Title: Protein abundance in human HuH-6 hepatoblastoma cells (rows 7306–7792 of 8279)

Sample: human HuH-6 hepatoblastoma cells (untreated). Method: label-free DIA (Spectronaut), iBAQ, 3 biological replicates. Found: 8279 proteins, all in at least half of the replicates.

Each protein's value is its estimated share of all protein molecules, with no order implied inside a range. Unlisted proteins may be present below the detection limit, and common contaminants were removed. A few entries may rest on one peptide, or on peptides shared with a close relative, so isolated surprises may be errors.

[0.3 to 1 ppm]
ABCA13; ABI3BP; ABL1; AGO4; AHDC1; ALS2; ANGEL2; ANKIB1; ANKRD27; ANKRD54; AP4B1; APBA3; ARAP3; ARHGEF39; ARMC5; ARR3; ASB15; ASH1L; ASNSD1; ASXL1; ASXL2; ATG2B.
ATP1B4; ATP7A; B9D1; BNIP2; BRF1; BRPF1; BSCL2; BTN2A2; C2CD2; CA12; CACNB3; CBLC; CCDC14; CCDC88C; CCDC9B; CCNC; CCPG1; CDC25B; CENPI; CEP192; CEP350; CHD3.
CHPF2; CHSY1; CIC; CLCN3; CLCN6; CLIC6; CLSTN1; CNKSR1; CNNM2; COA8; COL6A2; COQ10B; CPLANE2; CRACD; CRTC3; CRYBG3; CTBS; CTSF; DBNDD1; DCAF15; DENND11; DENND4A.
DENND5A; DENND5B; DENND6A; DEPDC1B; DHRS4L1; DHRSX; DIS3L; DLG2; DNAH3; DNAI4; DOCK5; DOCK6; DOCK8; DPEP2; DPP8; DPYD; DQX1; DTNB; DYM; EEF1AKMT1; EFEMP1; ELF2.
EME1; EPC2; EPN3; ERCC1; ERCC4; ETFRF1; EVI5; F7; FANCG; FASTK; FBH1; FBXL20; FBXO42; FIG4; FIGN; FLRT2; FMNL1; FNIP2; FOXA1; FOXC2; FOXM1; FRY.
FZD6; GARNL3; GAS2L3; GCNT1; GEN1; GIGYF1; GMEB1; GMIP; GPATCH2; GPC4; GPR180; GPR26; HDGFL3; HEATR5A; HERC1; HERPUD1; HGF; HOMEZ; ICE2; IFIH1; IFIT2; IFNGR1.
IFT172; IFT56; INO80; IPPK; IRF2; IRS2; ITPRIPL2; KANK4; KAT6A; KDM6A; KIF18A; KIF4B; KIF5C; KIZ; KLHDC3; KLHL36; KMT2D; KPTN; LAMA2; LATS1; LDOC1; LGSN.
LHCGR; LIN54; LMBRD1; LMBRD2; LMTK2; LOXL1; LPIN3; LRRK2; LRRN4; LTBP1; LZTS1; MADD; MAGEB2; MAN2A2; MAPDA; MBIP; MBTPS1; MCM10; MCOLN1; MED7; MED9; MET.
MFSD6; MIER2; MIIP; MINDY2; MLF1; MLLT3; MLLT6; MLXIPL; MPPE1; MSRB3; MT1F; MTMR3; MTRES1; MTRF1; MTRF1L; MXRA7; MYO10; N4BP2; NAA11; NAV1; NDFIP2; NEIL3.
NEURL4; NFATC3; NFE2L2; NFKBIL1; NOMO1; NPC1L1; NPM2; NR2F2; NRBP2; NRDE2; NRG1; NSUN7; OAF; OGFRL1; ORAI1; OSBPL1A; OTC; PAAT; PANK1; PAQR7; PCDH9; PCDHA2.
PCGF2; PDCD7; PDE3B; PEAK1; PEX12; PFKFB4; PGGHG; PHAF1; PHC3; PHKA1; PHLPP1; PIEZO1; PIK3CA; PIKFYVE; PJA1; PKD2; PLCB2; PLCG2; PLEKHF1; PLXNA3; PLXNA4; POMT1.
PPM1M; PPP1R13B; PREX2; PRKD3; PRR12; PRR14; PTN; PTPN18; PTPN21; PTPRK; RALGAPA1; RALGAPA2; RAP1GAP; RAPGEF2; RAPGEF6; RETREG1; RGPD5; RGS20; RIN2; RND3; RNF10; RNF11.
RNF141; RNF187; RNF216; RPL36A; RPS6KC1; RWDD2B; RXYLT1; SACS; SALL1; SAV1; SCD5; SEC14L2; SERAC1; SESN1; SGMS1; SGO1; SH3BP5; SHANK2; SHARPIN; SHC2; SHQ1; SINHCAF.
SIPA1L1; SIPA1L3; SLC20A2; SLC25A30; SLC25A38; SLC29A3; SLC35C1; SLC39A6; SLC39A9; SLC51A; SLC6A11; SLC6A9; SLC9A8; SLIT2; SMIM13; SMUG1; SNAPC2; SNX19; SORCS1; SORCS3; SP4; SP8.
SPG11; SPPL2B; SRF; ST7; STAR; STARD3; STN1; STON2; SV2A; SYNE2; TAB3; TAGAP; TANGO6; TAP1; TBC1D4; TBC1D8B; TCEAL1; TCF3; TCTN3; TECPR2; TEN1; THAP4.
TJP3; TLE4; TMCC1; TMCO5A; TMEM101; TMEM120B; TMEM161A; TMEM168; TMEM184A; TMEM40; TMEM59; TMEM62; TNFAIP3; TNFRSF21; TNRC6A; TOPAZ1; TOPORS; TPBG; TRAF7; TRAPPC10; TRAPPC9; TRIM15.
TRIM59; TROAP; TSPYL2; TTC39A; TUBB2B; TUBB8; TUBGCP5; TVP23B; TYSND1; UBASH3A; ULK3; VEZF1; VLDLR; VPS8; VWA5B2; WASF1; WASHC2C; WDR47; WRN; YAE1; YDJC; ZBTB1.
ZBTB40; ZBTB43; ZDHHC18; ZDHHC6; ZFP64; ZFPM1; ZHX3; ZMYM1; ZNF131; ZNF169; ZNF22; ZNF316; ZNF43; ZNF460; ZNF556; ZNF564; ZNF574; ZNF644; ZNF669; ZNF670; ZNF672; ZNF724.
ZNF740; ZNF746; ZNHIT3.

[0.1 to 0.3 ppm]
ADARB1; B3GLCT; BOK; BSPRY; CD163L1; CD274; CDH3; CFAP54; CKMT2; CLTCL1; CNOT6; CPM; DCUN1D4; DMWD; DMXL2; E2F3; EPG5; FASTKD3; FERMT3; FLT1.
FMO4; FMOD; FOXJ2; GPRIN1; GPRIN3; GPX6; HASPIN; INPP5B; KALRN; LGR4; LIMK1; LPIN1; LRP10; MANEAL; MAP3K21; MAST2; MEX3C; MFSD3; MTUS1; NCR3LG1.
NEK1; NR3C1; NR3C2; OGFOD2; PAN3; PDP2; PEX6; PLXNB1; PNPLA5; PPDPF; PRICKLE2; PSEN2; PTPRU; RAB11FIP2; RAB30; RFTN2; RLF; RNF6; RPGR; RSAD1.
RYR3; SARAF; SCAP; SCML4; SENP6; SH3BP5L; SHROOM2; SLFN14; SMYD4; SPRYD3; SSH1; ST18; STK11; TBC1D12; TECPR1; THAP3; TMEM242; TNRC6C; TRIM4; TSTD2.
UBD; ULK1; WASH6P; WDR19; WDSUB1; ZBTB16; ZFYVE1; ZHX1.